**Saccharomyces cerevisiae AVT3 Vacuolar amino acid transporter 3**

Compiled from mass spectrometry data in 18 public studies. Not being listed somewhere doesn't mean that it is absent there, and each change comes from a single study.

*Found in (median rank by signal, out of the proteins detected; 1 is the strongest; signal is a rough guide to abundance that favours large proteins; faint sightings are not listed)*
colonies  #1500 of 2500 (1 study)
cultured cells  #2400 of 3800 (10 studies, middle half 2000 to 2600)

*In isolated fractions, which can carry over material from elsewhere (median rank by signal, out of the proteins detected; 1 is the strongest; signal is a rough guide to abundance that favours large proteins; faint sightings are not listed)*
cultured cells, vacuolar membrane  #320 of 2600 (1 study)
cultured cells, 6,000 g pellet  #830 of 4000 (1 study)

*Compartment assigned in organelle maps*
vacuole  yeast cells

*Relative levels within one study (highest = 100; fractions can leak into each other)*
fractions of cultured cells: ER membranes, Rtn1 immunoisolation 100, carbonate-washed membranes 77, crude membranes 37, whole 16
fractions of cultured cells: 6,000 g pellet 100, 3,000 g pellet 50, 1,000 g pellet 35, 12,000 g pellet 34, down to 24,000 g pellet 4

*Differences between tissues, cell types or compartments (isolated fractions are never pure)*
Saccharomyces cerevisiae cells expressing Elo3 bait grown in SCD complete medium | Elo3-isolated ER membranes vs whole cell lysate | 8.9× higher (n=3)
Saccharomyces cerevisiae cells expressing Rtn1 bait grown in SCD complete medium | Rtn1-isolated ER membranes vs whole cell lysate | 10× higher (n=3)

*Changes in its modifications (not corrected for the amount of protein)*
S119 phosphorylation (P36062): Saccharomyces cerevisiae wild-type cells grown in synthetic dextrose complete medium | nitrogen starvation vs exponential growth, wild type | 1.5× lower (n=6)
S119 phosphorylation (P36062): Saccharomyces cerevisiae BY4741 cells | starvation vs exponential growth | quantified only in Exponential (n=2)
S121 phosphorylation (P36062): Saccharomyces cerevisiae cells grown in SD medium | PKA inhibitor vs untreated, in exponential growth | 2.8× higher (n=3)
S121 phosphorylation (P36062): Saccharomyces cerevisiae cells grown in SD medium | heat shock vs exponential growth, both untreated | 6.4× higher (n=3)
S221 phosphorylation (P36062): Saccharomyces cerevisiae wild-type cells grown in synthetic dextrose complete medium | nitrogen starvation vs exponential growth, wild type | 4.8× lower (n=6)
S45 phosphorylation (P36062): Saccharomyces cerevisiae wild-type cells grown in synthetic dextrose complete medium | nitrogen starvation vs exponential growth, wild type | 2.9× higher (n=6)
S49 phosphorylation (P36062): Saccharomyces cerevisiae wild-type cells grown in synthetic dextrose complete medium | nitrogen starvation vs exponential growth, wild type | 2.5× higher (n=6)
S55 phosphorylation (P36062): Saccharomyces cerevisiae BY4741 cells | starvation vs exponential growth | quantified only in Exponential (n=2)
S58 phosphorylation (P36062): Saccharomyces cerevisiae BY4741 cells | starvation vs exponential growth | 6.2× lower (n=2)
S59 phosphorylation (P36062): Saccharomyces cerevisiae BY4741 cells | starvation vs exponential growth | 2.1× lower (n=2)